Title: Staphylococcus aureus SAOUHSC_02645 Uncharacterized HTH-type transcriptional regulator SAOUHSC_02645

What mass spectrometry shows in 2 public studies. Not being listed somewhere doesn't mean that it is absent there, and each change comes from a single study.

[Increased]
monensin-resistant mutant 1 vs susceptible parent strain [Staphylococcus aureus USA300 JE2 strains grown in Mueller-Hinton broth]: 4.4× (n=2)
monensin-resistant mutant 2 vs susceptible parent strain [Staphylococcus aureus USA300 JE2 strains grown in Mueller-Hinton broth]: 3.7× (n=2)

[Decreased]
monensin-resistant mutant 3 vs susceptible parent strain [Staphylococcus aureus USA300 JE2 strains grown in Mueller-Hinton broth]: 2.2× (n=2)
monensin-resistant mutant 4 vs susceptible parent strain [Staphylococcus aureus USA300 JE2 strains grown in Mueller-Hinton broth]: 2.4× (n=2)

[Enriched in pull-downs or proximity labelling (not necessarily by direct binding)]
HPOXyne probe pull-down vs DMSO control pull-down [streptavidin pull-downs of desthiobiotin-clicked proteins from Staphylococcus aureus NCTC 8325 cells]: quantified only in HPOXyne probe (n=3)
MpPPyneOX probe pull-down vs DMSO control pull-down [streptavidin pull-downs of desthiobiotin-clicked proteins from Staphylococcus aureus NCTC 8325 cells]: quantified only in MpPPOX probe (n=3)